== USP16 (Ubiquitin carboxyl-terminal hydrolase 16), Sus scrofa ==

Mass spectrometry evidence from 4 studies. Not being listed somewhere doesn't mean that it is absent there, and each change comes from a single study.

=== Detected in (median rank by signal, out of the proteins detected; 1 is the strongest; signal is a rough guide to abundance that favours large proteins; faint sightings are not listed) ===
pituitary gland — rank 2600 of 6400 (1 study)
pancreas — rank 2900 of 6500 (2 studies, 2200 to 3700)
pancreatic ductal organoids — rank 3600 of 8300 (1 study)